**Rattus norvegicus Nucleobindin-2 (Nucb2) [Q9JI85]**

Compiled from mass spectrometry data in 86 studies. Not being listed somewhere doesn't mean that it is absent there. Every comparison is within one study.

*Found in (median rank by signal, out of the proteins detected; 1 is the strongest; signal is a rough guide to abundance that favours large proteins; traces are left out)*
- prostate	#53 of 3900 (1 study)
- submandibular gland	#120 of 4700 (1 study)
- bone marrow mesenchymal stromal cells	#180 of 7300 (1 study)
- cardiac fibroblasts	#190 of 2800 (1 study)
- INS-1 832/13 cells	#230 of 3200 (1 study)
- neurointermediate lobe of pituitary	#360 of 7400 (2 studies, 220 to 500)
- INS-1 cells	#310 of 5000 (1 study)
- INS-1E cells	#610 of 6300 (2 studies, 540 to 680)
- cardiomyocyte-neuron co-culture	#420 of 2500 (1 study)
- atrial cardiomyocytes	#660 of 4400 (1 study)
- spleen	#610 of 2600 (1 study)
- cardiomyocytes	#710 of 3500 (4 studies, 400 to 1000)
- astrocytes	#580 of 2200 (2 studies, 460 to 690)
- left atrium	#940 of 5600 (1 study)
- saliva	#240 of 360 (1 study)
- liver	#750 of 3300 (13 studies, middle half 640 to 930)
- right atrium	#990 of 5700 (1 study)
- ependymal cells	#440 of 1100 (1 study)
- cortical neurons	#780 of 3300 (2 studies, 760 to 790)
- R28 cells	#880 of 4200 (1 study)
- cultured neuronal cells	#1100 of 6300 (1 study)
- NR8383 macrophages	#540 of 1300 (1 study)
- lung	#1200 of 5100 (3 studies, 650 to 1300)
- NR8383 cells	#1000 of 3700 (2 studies, 500 to 1500)
- primary hepatocytes	#820 of 2200 (1 study)
- C6 cells	#580 of 1100 (2 studies, 510 to 650)
- kidney tubules	#1400 of 5900 (1 study)
- cerebrospinal fluid	#600 of 990 (1 study)
- glomerulus	#1600 of 6200 (1 study)
- Sertoli cells	#1400 of 4400 (1 study)
- testis	#1200 of 3000 (4 studies, 810 to 1500)
- urine	#960 of 1900 (1 study)
- bronchoalveolar lavage fluid	#760 of 1100 (1 study)
- spermatocytes	#1600 of 4300 (1 study)
- RCS cells	#1400 of 3400 (1 study)
- thymus	#1600 of 3800 (1 study)
- right ventricle	#1900 of 5300 (1 study)
- left ventricle	#1900 of 5400 (1 study)
- visual cortex	#1200 of 1900 (1 study)
- oligodendrocyte precursor cells	#1600 of 3400 (1 study)
- spermatids	#1800 of 4200 (1 study)
- skeletal muscle	#1500 of 2600 (2 studies, 1200 to 1900)
- heart ventricle	#1500 of 2100 (1 study)
- heart	#2100 of 4200 (9 studies, middle half 1000 to 2700)
- PC12 cells	#1900 of 3700 (2 studies, 1700 to 2200)
- kidney	#2300 of 5100 (5 studies, 1400 to 3600)
- heart primordium	#2800 of 7200 (1 study)
- primitive heart tube	#2900 of 7100 (1 study)
- nucleus accumbens	#2700 of 5900 (2 studies, 1900 to 3400)
- frontal cortex	#2800 of 5800 (2 studies, 1600 to 4000)
- hippocampus	#2800 of 5600 (5 studies, 2100 to 4200)
- heart left ventricle	#2300 of 3600 (2 studies, 2100 to 2600)
- brain	#2300 of 3300 (4 studies, 1800 to 3400)
- medial amygdala	#2900 of 4500 (1 study)
- spinal cord	#3400 of 5700 (2 studies, 2500 to 4300)

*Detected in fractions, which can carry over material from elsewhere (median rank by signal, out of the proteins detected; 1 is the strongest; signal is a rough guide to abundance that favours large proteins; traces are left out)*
- cardiomyocytes, membranes and myofilaments	#40 of 1500 (1 study)
- liver, microsomes	#210 of 5400 (1 study)
- INS-1E cells, membranes	#310 of 9300 (1 study)
- INS-1E cells, nucleus	#830 of 9300 (1 study)
- L6 myoblasts, membranes	#860 of 6200 (1 study)

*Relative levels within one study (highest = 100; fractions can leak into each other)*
- left atrium 100, right atrium 97, right ventricle 33, left ventricle 32
- liver 100, spleen 33, lung 33, testis 28, down to brain 7
- lung 100, testis 78, skeletal muscle 44, kidney 28
- microvascular fragment spheroids 100, angiotumoroids 65, tumor cell spheroids 25
- fractions of INS-1E cells: membranes 100, nucleus 54, whole 46, cytoplasm 6

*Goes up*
- angiotumoroid (tumor cells plus microvascular fragments) vs tumor cell spheroid — angiotumoroids of primary rat breast tumor cells co-cultured with adipose-derived microvascular fragments in low-attachment culture vs spheroids of primary rat breast tumor cells grown in low-attachment culture — 2.5-fold (n=4)
- pregnancy (day 18 of gestation) vs non-pregnant — liver of adult female Wistar rats — 2.1-fold (n=7)
- Tbx18 transduction vs GFP transduction — neonatal rat ventricular myocytes in culture — 1.5-fold (n=5)
- Torin1 vs untreated, wild type — rat RCS chondrosarcoma cells — 1.8-fold (n=4)
- Torin1 vs untreated, Fam134a knockout — rat RCS chondrosarcoma cells — 1.6-fold (n=4)

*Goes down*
- angiotumoroid (tumor cells plus microvascular fragments) vs microvascular fragment spheroid — angiotumoroids of primary rat breast tumor cells co-cultured with adipose-derived microvascular fragments in low-attachment culture vs spheroids of rat adipose-derived microvascular fragments grown in low-attachment culture — 1.5-fold (n=4)
- thapsigargin 200 nM (16 h) vs untreated — rat INS-1E insulinoma cells — 2.1-fold (n=2)
- thapsigargin 200 nM (24 h) vs untreated — rat INS-1E insulinoma cells — 2.3-fold (n=2)
- pork protein diet vs casein diet — liver of male Sprague-Dawley rats — 1.8-fold (n=10)

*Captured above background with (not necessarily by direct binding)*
- UV crosslinking vs no UV, after pacSph labelling — streptavidin pull-downs of pacSph-labelled sphingolipid-protein complexes from Sgpl1-knockout rat Ins1E cells — 13-fold (n=4, technical repeats)

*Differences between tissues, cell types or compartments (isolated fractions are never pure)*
- brain vs liver — Rattus norvegicus — 4.4-fold lower (n=3)
- cardiac fibroblasts vs cardiomyocytes — Rattus norvegicus — 1.6-fold higher (n=3)
- cytoplasm vs total lysate — Rattus norvegicus INS-1E cells — 8.7-fold lower (n=3)
- kidney vs lung — Rattus norvegicus — 3.2-fold lower (n=8, technical repeats)
- kidney vs liver — Rattus norvegicus — 3.7-fold lower (n=3)
- left atrium vs left ventricle — heart tissue of rats — 3.1-fold higher (n=3)
- liver vs brain — Rattus norvegicus — 14-fold higher (n=8, technical repeats)
- lung vs kidney — Rattus norvegicus — 3.3-fold higher (n=4)
- skeletal muscle vs liver, both fresh frozen — Rattus norvegicus — 9.1-fold lower (n=4)
- right atrium vs right ventricle — heart tissue of rats — 2.8-fold higher (n=3)
- leg muscle vs kidney — Rattus norvegicus — 1.7-fold higher (n=4)
- testis vs liver, both fresh frozen — Rattus norvegicus — 2.5-fold lower (n=4)
- testis vs kidney — Rattus norvegicus — 2.9-fold higher (n=4)